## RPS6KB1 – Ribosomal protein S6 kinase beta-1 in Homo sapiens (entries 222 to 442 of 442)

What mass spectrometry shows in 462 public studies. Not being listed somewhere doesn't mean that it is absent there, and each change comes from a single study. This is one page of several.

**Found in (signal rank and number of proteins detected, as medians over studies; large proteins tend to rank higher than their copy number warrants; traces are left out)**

JeKo-1 cells [#3700 of 5500 (1 study)]
NB4 cells [#3800 of 6000 (1 study)]
LNCaP AI cells [#4100 of 6700 (1 study)]
Mono-Mac-6 cells [#3900 of 6000 (1 study)]
low-grade serous ovarian carcinoma cell lines [#3700 of 5500 (1 study)]
THP-1 cells [#3900 of 6100 (5 studies, 2800 to 4300)]
mesenchymal stem cells [#4300 of 7500 (1 study)]
Flp-In T-REx 293 cells [#4600 of 8300 (1 study)]
U-937 cells [#4000 of 6400 (3 studies, 3900 to 4200)]
NCI-H2030 cells [#4000 of 6200 (1 study)]
bone marrow mesenchymal stem cells [#4300 of 7100 (1 study)]
BLM cells [#4500 of 7700 (1 study)]
cerebral cortex [#3800 of 5600 (1 study)]
SD-1 cells [#3800 of 5700 (1 study)]
DAOY cells [#4300 of 7000 (1 study)]
UT-7 cells [#3900 of 5900 (1 study)]
OCI-AML5 cells [#3900 of 5900 (1 study)]
dermal fibroblasts [#4300 of 7100 (2 studies, 3700 to 4900)]
iPSC-derived cardiomyocytes [#4100 of 6400 (4 studies, 3100 to 4700)]
iPSC-derived myoblasts [#3900 of 5700 (1 study)]
HAP1 cells [#4500 of 7400 (6 studies, 2900 to 5800)]
EGI-1 cells [#3900 of 5800 (1 study)]
SW1463 cells [#4800 of 8600 (1 study)]
hTERT RPE-1 cells [#4600 of 7800 (2 studies)]
THP-1 macrophages [#4400 of 7100 (1 study)]
RC-K8 cells [#4600 of 7800 (1 study)]
NCI-H23 cells [#4000 of 6100 (2 studies, 2200 to 5900)]
pluripotent stem cells [#3900 of 5600 (1 study)]
NCI-H1975 cells [#4600 of 7900 (1 study)]
SUM159PT cells [#4200 of 6400 (3 studies, 3200 to 4800)]
VCaP cells [#4400 of 7100 (1 study)]
SK-MEL-28 cells [#5500 of 11000 (1 study)]
A673 cells [#4200 of 6300 (1 study)]
iPSC-derived midbrain progenitor cells [#4300 of 6700 (1 study)]
U1 cells (Homo sapiens with Human immunodeficiency virus 1) [#4300 of 6400 (1 study)]
leukemic stem/progenitor cells [#4700 of 7800 (1 study)]
NCI-H292 cells [#4100 of 6000 (1 study)]
trophectoderm-like cells [#5000 of 8600 (1 study)]
MFM223 and MDA-MB-231 cells [#4500 of 6900 (1 study)]
HFFF2 cells [#4400 of 6700 (1 study)]
THP-1 macrophages (Homo sapiens with Vaccinia virus) [#4600 of 7200 (1 study)]
CD8+ CAR-T cells [#4300 of 6400 (1 study)]
U251 cells [#4400 of 6600 (2 studies, 3700 to 5100)]
Huh7 cells [#4900 of 8200 (5 studies, 2900 to 5200)]
MDA-MB-468 cells [#4500 of 6700 (3 studies, 3500 to 5000)]
pancreatic tumor [#4800 of 7600 (1 study)]
RCC4 cells [#4400 of 6300 (1 study)]
umbilical vein endothelial cells [#4400 of 6500 (1 study)]
mammary xenograft tumor (Homo sapiens with Mus musculus) [#4900 of 8100 (1 study)]
liver metastasis [#4600 of 7000 (1 study)]
exocrine pancreas [#4500 of 6700 (1 study)]
SK-MEL-2 cells [#4500 of 6600 (1 study)]
embryonic stem cells [#5200 of 9000 (3 studies, 3000 to 6000)]
SK-MEL-147 cells [#4900 of 8000 (1 study)]
K029A cells [#4500 of 6600 (1 study)]
NCI-H929 cells [#5100 of 8500 (1 study)]
OV231 cells [#4700 of 7200 (1 study)]
iPSC-derived astrocytes (Homo sapiens with JC polyomavirus) [#4900 of 7600 (1 study)]
prefrontal cortex [#5200 of 8500 (1 study)]
MD55A3 cells [#4900 of 7700 (1 study)]
HMC3 cells [#5100 of 8200 (1 study)]
U-87 MG cells [#5100 of 7900 (2 studies, 4400 to 5700)]
LS1034 cells [#5100 of 7900 (1 study)]
ARPE-19 cells [#5300 of 8300 (1 study)]
A549 cells (Homo sapiens with Influenza A virus) [#5400 of 8600 (1 study)]
PANC-1 cells [#5300 of 8200 (2 studies, 4900 to 5600)]
iPSC-derived dopaminergic neurons [#5500 of 8800 (1 study)]
293T cells [#5100 of 7600 (1 study)]
293T cells (Homo sapiens with Severe acute respiratory syndrome coronavirus 2) [#5100 of 7600 (1 study)]
iPSC-derived neuronal cells [#5200 of 7600 (1 study)]
iPSC-derived macrophages [#5700 of 9100 (1 study)]
iPSC-derived neural cells [#5500 of 8300 (1 study)]
Huh7 cells (Homo sapiens with Severe acute respiratory syndrome coronavirus 2) [#5300 of 7600 (1 study)]
SEM cells [#5500 of 8100 (1 study)]
cultured cancer cells [#5700 of 8300 (1 study)]
HT-1080 cells [#6000 of 8900 (1 study)]

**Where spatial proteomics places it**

cytosol [U2OS cells, NCI-H727 cells, HEK293 cells, SGBS adipocytes, SGBS preadipocytes, iNeurons, A549 cells]

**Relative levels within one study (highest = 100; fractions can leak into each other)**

MCF7 cells 100, LCC2 cells 62, HCC70 cells 26, HCC1954 cells 25, down to BT-549 cells 19
MCF7 cells 100, CAL-51 cells 29, MDA-MB-157 cells 25, T47D cells 22, down to BT-20 cells 16
MDA-MB-453 cells 100, MDA-MB-231 cells 82, HCC2157 cells 72, HCC1937 cells 66, down to BT-549 cells 56
foreskin fibroblasts 100, embryoid bodies 58, induced pluripotent stem cells 48
MCF7 cells 100, T47D cells 31, MDA-MB-415 cells 3, BT-20 cells 2, down to HCC1937 cells 1
Kasumi-1 cells 100, OCI-AML3 cells 96, HL-60 cells 71, ME-1 cells 62, down to HEL92.1.7 cells 25
SK-MEL-1 cells 100, A375 cells 89, SH-4 cells 68, SK-MEL-3 cells 61, down to RPMI-7951 cells 39
HEK293T cells 100, SK-N-AS cells 84, Jurkat cells 70, CAL-33 cells 39
HCT116 cells 100, HEK293T cells 75, U2OS cells 67, RPE1 cells 38
Hep3B cells 100, HepG2 cells 84, SNU-182 cells 84, HLE cells 54, down to HuH-6 cells 33
MCF7 cells 100, K562 cells 13, A431 cells 12, Jurkat cells 8, down to SK-MEL-2 cells 5
Panc 10.05 cells 100, HPAC cells 43, SW1990 cells 38, MIA PaCa-2 cells 26, down to AsPC-1 cells 3
MCF7 cells 100, Jurkat cells 20, HEK293 cells 12, GAMG cells 11, down to U2OS cells 6
Hep3B cells 100, HepG2 cells 84, SNU-182 cells 84, HLE cells 54, down to Huh-6 cells 33
A2780 cells 100, IGROV1 cells 82, NIH:OVCAR-3 cells 81, CaOV3 cells 80, down to OVSAHO cells 37

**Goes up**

human A673 Ewing sarcoma cells with doxycycline-inducible EWSR1-FLI1 shRNA; doxycycline-induced EWSR1-FLI1 knockdown vs untreated: 1.5× (n=3)
brain tissue from human donors; c9+FTLD-TDP vs healthy control: 4.2× (n=10)
human HL-60 acute myeloid leukemia cells; venetoclax-azacitidine resistant subline vs parental: 1.5× (n=4)
H9 human embryonic stem cells differentiating into induced neurons by NGN2 induction; day 2 vs day 0 of neuronal differentiation: 1.4× (n=2)
H9 human embryonic stem cells differentiating into induced neurons by NGN2 induction; day 4 vs day 0 of neuronal differentiation: 1.5× (n=2)
H9 human embryonic stem cells differentiating into induced neurons by NGN2 induction; day 6 vs day 0 of neuronal differentiation: 1.6× (n=2)
H9 human embryonic stem cells differentiating into induced neurons by NGN2 induction; day 8 vs day 0 of neuronal differentiation: 1.7× (n=2); this study has 2 more such comparisons
human iPSC-derived cells carrying doxycycline-inducible NGN2, cultured feeder-free; day 7 of neuronal induction vs undifferentiated iPSCs: 2.2× (n=3)
human iPSC-derived cells carrying doxycycline-inducible NGN2, cultured feeder-free; day 14 of neuronal induction vs undifferentiated iPSCs: 2.1× (n=3)
human KOLF2.1J iPSCs differentiated into neurons in culture; day 3 of neuronal differentiation vs undifferentiated iPSCs: 1.8× (n=5)
human KOLF2.1J iPSCs differentiated into neurons in culture; day 7 of neuronal differentiation vs undifferentiated iPSCs: 2× (n=5)
human KOLF2.1J iPSCs differentiated into neurons in culture; day 10 of neuronal differentiation vs undifferentiated iPSCs: 2× (n=5)
human KOLF2.1J iPSCs differentiated into neurons in culture; day 14 of neuronal differentiation vs undifferentiated iPSCs: 1.9× (n=5); this study has 2 more such comparisons
human K029A melanoma cells; chronic BRAF-inhibitor resistant vs parental, both DMSO-treated: 1.7× (n=3)
immortalized human KM155C25 skeletal muscle satellite cells; differentiation day 2 (48 h) vs proliferating myoblasts (day -1): 1.3× (n=3)
immortalized human KM155C25 skeletal muscle satellite cells; differentiation day 3 (72 h) vs proliferating myoblasts (day -1): 1.4× (n=3)
immortalized human KM155C25 skeletal muscle satellite cells; differentiation day 4 (96 h) vs proliferating myoblasts (day -1): 1.4× (n=3)
human PC3 prostate cancer cells vs human RWPE-1 benign prostate epithelial cells; PC3 prostate cancer cells vs benign RWPE-1 cells, both in MEM: 1.9× (n=3)
human TC-32 Ewing sarcoma cells with doxycycline-inducible EWSR1-FLI1 shRNA; doxycycline-induced EWSR1-FLI1 knockdown vs untreated: 1.5× (n=3)
human U251 glioblastoma cells under continuous temozolomide treatment; temozolomide for 6 days vs untreated: 1.7× (n=5)
human U251 glioblastoma cells under continuous temozolomide treatment; temozolomide for 10 days vs untreated: 1.6× (n=5)
human U-2 OS osteosarcoma cells; CPSF6 knockdown vs non-silencing control, both at 37 °C: 1.5× (n=4)
human U-2 OS osteosarcoma cells; CPSF6 knockdown vs non-silencing control, both at 39 °C: 1.6× (n=4)
human WERI-RB1 retinoblastoma cells; etoposide-resistant WERI-ETOR vs parental WERI-RB1: 1.5× (n=5)

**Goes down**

human A375 melanoma cells; CR-1-31-B (10 nM, 36 h) vs DMSO: 1.8× (n=4)
BRAF-inhibitor-resistant human A375R melanoma cells selected with PLX4032; CR-1-31-B (10 nM, 36 h) vs DMSO: 1.7× (n=4)
human A549 cells; PR8 wild-type influenza A virus infection vs mock: 1.5× (n=6)
human A549 lung adenocarcinoma cells pre-treated with interferon alpha; RTCB knockout vs non-targeting control, both pre-treated with interferon alpha: quantified only in NTC control (n=4)
human HEK293T cells; chronic heat stress 39 °C for 4 days vs 37 °C, wild type: 1.5× (n=3)
human HEK293T cells; MG132 vs DMSO in complete medium: 1.7× (n=4)
proliferative early-passage human IMR90 lung fibroblasts; DMAG-17 (3 days) vs untreated: 1.8× (n=3)
human Ff-I01 iPSCs differentiated into hepatocyte-like cells in 2D culture; day 7 of differentiation vs day 0 iPSCs: 1.6× (n=3)
human Ff-I01 iPSCs differentiated into hepatocyte-like cells in 2D culture; day 17 of differentiation vs day 0 iPSCs: 2.6× (n=2)
human jejunal enteroids derived from adult stem cells; apical-out suspension culture vs Matrigel culture, both in differentiation medium for 6 days: 4.9× (n=4)
human K029A melanoma cells; pitavastatin (24 h) vs DMSO, in BRAF-inhibitor resistant cells: 1.4× (n=3)
human MCF-7 breast cancer cells FACS-sorted from 3D spheroids; co-culture with neural progenitor cells vs spheroids alone: 1.4× (n=4)
human MCF7 breast cancer cells; long-term estrogen-deprived (LTED) vs parental, both serum-starved and unstimulated: 1.8× (n=3)
primary human myotubes differentiated in culture from skeletal muscle myoblasts in serum-free medium; IGF1 supplementation vs none, day 10 of differentiation: 1.8× (n=4)
human SH-SY5Y neuroblastoma cells; retinoic acid in 10% FBS for 6 days vs undifferentiated: 3× (n=3)
human SH-SY5Y neuroblastoma cells; retinoic acid then retinoic acid plus TPA in 10% FBS for 6 days vs undifferentiated: 1.8× (n=3)
human SH-SY5Y neuroblastoma cells; retinoic acid then retinoic acid plus TPA in 3% FBS for 6 days vs undifferentiated: 2× (n=3)
PMA-differentiated human THP-1 macrophages vs human THP-1 cells; PMA-differentiated M0 macrophages vs undifferentiated THP-1 monocytes: 1.8× (n=3)
human UM-Chor1 chordoma cells expressing Cas9; TBXT-inhibiting DARPin D4 vs control DARPin E3_5, both with non-targeting sgRNA: 1.6× (n=3)
human UM-Chor1 chordoma cells expressing Cas9; TBXT-inhibiting DARPin D4 vs control DARPin E3_5, both with IGFBP3 knockout: 1.6× (n=3)

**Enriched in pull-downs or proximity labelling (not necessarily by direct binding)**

streptavidin pull-downs of biotinylated proteins from human A375 melanoma cells expressing TurboID-HMGB2 vs streptavidin pull-downs of biotinylated proteins from human A375 melanoma cells expressing nuclear-localized TurboID; TurboID-HMGB2 pull-down vs nuclear-localized TurboID control: 2.2× (n=3)
streptavidin pull-downs of biotinylated proteins from human cells with doxycycline-inducible TurboID fusions; RAF1 catalytic domain-TurboID vs GFP-TurboID, both amino acid starved for 30 min: quantified only in CAT AA starved (n=3)
RIME pull-downs from human MCF-7 cells; TRIM24 pull-down vs IgG: quantified only in MCF-7 TRIM24 (n=4)
RIME pull-downs from human MCF-7 cells; ERα pull-down vs IgG, both dTRIM24-treated: quantified only in ER dTRIM24 (n=4)
XO44 probe pull-downs from human MV4-11 cells; XO44 probe vs no-probe vehicle: quantified only in Probe only (n=2)
XO44 probe pull-downs from human MV4-11 cells; 1 µM XO44 probe vs no probe (DMSO only): quantified only in Probe only (n=2)

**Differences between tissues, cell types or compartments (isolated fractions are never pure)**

Homo sapiens CD4+ T cells; nucleus vs cytosol, resting cells: 2.4× lower (n=3)
Homo sapiens CD4+ T cells; membrane/organelle fraction vs cytosol, resting cells: 2.7× lower (n=3)
Homo sapiens; fibroblasts vs iPSCs: 2× higher (n=3)
Homo sapiens HEK293F cells; nuclear fraction vs cytoplasmic fraction: 2.5× lower (n=4)
human HEK293T cells expressing cleavable epitope-tagged REEP5; microsomes vs cell lysate: 2× lower (n=3)
Homo sapiens; HepG2 cells vs PH5CH hepatocytes: 1.7× higher (n=3)
Homo sapiens; HUVECs vs iPSCs: 2.6× higher (n=3)
Homo sapiens; hiPS cells vs HEK293 cells, both carrying inducible KRAB-dCas9: 6.1× lower (n=3)
Homo sapiens; KURAMOCHI vs NIHOVCAR3 cells: 1.7× lower (n=6)
Homo sapiens; KURAMOCHI vs CAOV3 cells: 1.8× lower (n=6)
Homo sapiens; MCF-7 vs HEK293 cells: 6.9× higher (n=3)
Homo sapiens; PC3 vs 22RV1 cells, both vehicle controls in full medium: 3.6× higher (n=2)

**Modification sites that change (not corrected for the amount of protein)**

S394 phosphorylation (P23443): human OVCAR5 ovarian cancer cells; cisplatin for 24 h vs untreated, V5 control cells: 3.8× lower (n=4)
S403 phosphorylation (P23443): human OVCAR5 ovarian cancer cells; cisplatin for 24 h vs untreated, V5 control cells: 2.5× lower (n=4)
S427 phosphorylation (P23443): human A549 cells; HBSS starvation (1 h) vs fed DMEM: 8.4× lower (n=6)
S427 phosphorylation (P23443): human A549 cells; rapamycin (1 h) vs untreated in DMEM: 32× lower (n=6)
S427 phosphorylation (P23443): human BL-2 Burkitt lymphoma cells; rapamycin vs DMSO, both with anti-IgM: 5.7× lower (n=2)
S427 phosphorylation (P23443): human cardiac myocytes (HCM) in culture; 10% serum (10 min) vs untreated: 1.9× higher (n=4)
S427 phosphorylation (P23443): human D425 medulloblastoma cells; Prostetin (250 nM, 1 h) vs DMSO, both stimulated with bFGF: 1.3× higher (n=3)
S427 phosphorylation (P23443): human DLD-1 cells; 10% serum (10 min) vs untreated: 2.5× higher (n=4)
S427 phosphorylation (P23443): human NCI-H358 lung cancer cells; MRTX1257 (24 h) vs DMSO: 2.7× lower (n=4)
S427 phosphorylation (P23443): human HaCaT cells; 10% serum (10 min) vs untreated: 15× higher (n=4)
S427 phosphorylation (P23443): human HEK293 cells; MK2206 Akt inhibitor vs DMSO, both with IGF1: 1.8× lower (n=3)
S427 phosphorylation (P23443): human HepG2 cells; 10% serum (10 min) vs untreated: 2.7× higher (n=4)
S427 phosphorylation (P23443): human HMEC-1 microvascular endothelial cells; cardiac progenitor cell EVs (30 min) vs PBS: 1.6× higher (n=3)
S427 phosphorylation (P23443): human HMEC-1 microvascular endothelial cells; calcium ionophore-derived EVs (30 min) vs PBS: 1.6× higher (n=3)
S427 phosphorylation (P23443): human MCF-7 breast cancer cells; FGF4 (1 h) vs untreated: 2.9× higher (n=3)
S427 phosphorylation (P23443): human MCF7 breast cancer cells; EGF 5 nM (10 min) vs unstimulated in parental cells: 5.7× higher (n=3)
S427 phosphorylation (P23443): human MIA PaCa-2 cells; 10% serum (10 min) vs untreated: 2.4× higher (n=4)
S427 phosphorylation (P23443): human ML-1 cells; 10% serum (10 min) vs untreated: 1.5× higher (n=4)
S427 phosphorylation (P23443): human OE19 oesophageal adenocarcinoma cells; lapatinib (24 h) vs DMSO: 2.2× lower (n=3)
S427 phosphorylation (P23443): human OVCAR5 ovarian cancer cells; cisplatin for 24 h vs untreated, V5-CT45 cells: 2.1× lower (n=4)
S427 phosphorylation (P23443): human PC-3 prostate cancer cells, serum-starved overnight; clustered ephrin-A1-Fc (20 min) vs Fc control: 2.5× lower (n=4)
S427 phosphorylation (P23443): differentiated human SGBS adipocytes at day 12; 2 µM rosiglitazone vs solvent control: 3.2× lower (n=4)
S427 phosphorylation (P23443): differentiated human SGBS adipocytes at day 12 vs human SGBS preadipocytes; differentiated adipocytes (solvent) vs preadipocytes: quantified only in solvent (n=4)
S441 phosphorylation (P23443): human 59M ovarian cancer cells; CT45 siRNA vs control siRNA, untreated: 1.8× higher (n=4)
S441 phosphorylation (P23443): human 59M ovarian cancer cells; CT45 siRNA vs control siRNA, carboplatin: 2.1× higher (n=4)
S441 phosphorylation (P23443): human BT-474 cells; 10% serum (10 min) vs untreated: 2× higher (n=4)
S441 phosphorylation (P23443): human DLD-1 cells; 10% serum (10 min) vs untreated: 7.7× higher (n=4)
S441 phosphorylation (P23443): human HaCaT cells; 10% serum (10 min) vs untreated: 5.5× higher (n=4)
S441 phosphorylation (P23443): human MCF-7 breast cancer cells; FGF4 (1 h) vs untreated: 1.9× higher (n=3)
S441 phosphorylation (P23443): human ML-1 cells; 10% serum (10 min) vs untreated: 4.4× higher (n=4)
S447 phosphorylation (P23443): human BL-2 Burkitt lymphoma cells; 30 min anti-IgM stimulation vs unstimulated, both with DMSO solvent: 1.7× higher (n=2)
S447 phosphorylation (P23443): human BT-474 cells; 10% serum (10 min) vs untreated: 2.4× higher (n=4)
S447 phosphorylation (P23443): human cardiac myocytes (HCM) in culture; 10% serum (10 min) vs untreated: 2.5× higher (n=4)
S447 phosphorylation (P23443): human DLD-1 cells; 10% serum (10 min) vs untreated: 6.1× higher (n=4)
S447 phosphorylation (P23443): human NCI-H358 lung cancer cells; MRTX1257 (24 h) vs DMSO: 1.7× lower (n=4)
S447 phosphorylation (P23443): human HaCaT cells; 10% serum (10 min) vs untreated: 53× higher (n=4)
S447 phosphorylation (P23443): human HCT116 cells; Salmonella infection (30 min) vs uninfected: 2.6× higher (n=3)
S447 phosphorylation (P23443): human HCT116 cells; Salmonella infection (2 h) vs uninfected: 1.8× higher (n=3)
S447 phosphorylation (P23443): human HepG2 cells; 10% serum (10 min) vs untreated: 5.7× higher (n=4)
S447 phosphorylation (P23443): human Jurkat T cells; activation for 15 min vs unstimulated: 1.6× lower (n=3)
S447 phosphorylation (P23443): human Jurkat T cells; activation for 6 h vs unstimulated: 1.8× lower (n=3)
S447 phosphorylation (P23443): human MIA PaCa-2 pancreatic cancer cells; MRTX1257 (24 h) vs DMSO: 1.4× lower (n=4)
S447 phosphorylation (P23443): human MIA PaCa-2 cells; 10% serum (10 min) vs untreated: 2.4× higher (n=4)
S447 phosphorylation (P23443): human ML-1 cells; 10% serum (10 min) vs untreated: 4.8× higher (n=4)
S447 phosphorylation (P23443): human skin-derived mast cells cultured from skin; SCF (8 min) vs untreated: 3.1× higher (n=3)
S447 phosphorylation (P23443): human skin-derived mast cells cultured from skin; SCF (30 min) vs untreated: 2.9× higher (n=3)
S447 phosphorylation (P23443): human skin-derived mast cells cultured from foreskin tissue; SCF (8 min) vs untreated: 3.1× higher (n=3)
S447 phosphorylation (P23443): human skin-derived mast cells cultured from foreskin tissue; SCF (30 min) vs untreated: 2.9× higher (n=3)
S452 phosphorylation (P23443): human A549 cells; HBSS starvation (1 h) vs fed DMEM: 11× lower (n=6)
S452 phosphorylation (P23443): human cardiac myocytes (HCM) in culture; 10% serum (10 min) vs untreated: 5.1× higher (n=4)
T252 phosphorylation (P23443): human MCF7 breast cancer cells; EGF 5 nM (10 min) vs unstimulated in parental cells: 22× higher (n=3)
T252 phosphorylation (P23443): human MCF7 breast cancer cells; EGF 5 nM (10 min) vs unstimulated in TAMR cells: 20× higher (n=3)
T444 phosphorylation (P23443): human BL-2 Burkitt lymphoma cells; 30 min anti-IgM stimulation vs unstimulated, both with DMSO solvent: 1.9× higher (n=2)
T444 phosphorylation (P23443): human BT-474 cells; 10% serum (10 min) vs untreated: 3.4× higher (n=4)
T444 phosphorylation (P23443): human cardiac myocytes (HCM) in culture; 10% serum (10 min) vs untreated: 1.6× higher (n=4)
T444 phosphorylation (P23443): human D425 medulloblastoma cells; bFGF (50 ng/ml, 5 min) vs PBS, both with DMSO pretreatment: 2.1× higher (n=3)
T444 phosphorylation (P23443): human D425 medulloblastoma cells; bFGF (50 ng/ml, 5 min) vs PBS, both with Prostetin pretreatment: 2.2× higher (n=3)
T444 phosphorylation (P23443): human DLD-1 cells; 10% serum (10 min) vs untreated: 15× higher (n=4)
T444 phosphorylation (P23443): human HaCaT cells; 10% serum (10 min) vs untreated: 53× higher (n=4)
T444 phosphorylation (P23443): human HCT116 cells; Salmonella infection (30 min) vs uninfected: 2.6× higher (n=3)
T444 phosphorylation (P23443): human HCT116 cells; Salmonella infection (2 h) vs uninfected: 1.7× higher (n=3)
T444 phosphorylation (P23443): human HepG2 cells; 10% serum (10 min) vs untreated: 6.5× higher (n=4)
T444 phosphorylation (P23443): human MCF7 breast cancer cells; EGF 5 nM (10 min) vs unstimulated in parental cells: 27× higher (n=3)
T444 phosphorylation (P23443): human ML-1 cells; 10% serum (10 min) vs untreated: 9.8× higher (n=4)
T444 and/or S447 phosphorylation (P23443): human 59M ovarian cancer cells; CT45 siRNA vs control siRNA, untreated: 1.8× higher (n=4)
T444 and/or S447 phosphorylation (P23443): human 59M ovarian cancer cells; CT45 siRNA vs control siRNA, carboplatin: 2.1× higher (n=4)
Y474 phosphorylation (P23443): human BT-474 cells; 10% serum (10 min) vs untreated: 2.6× higher (n=4)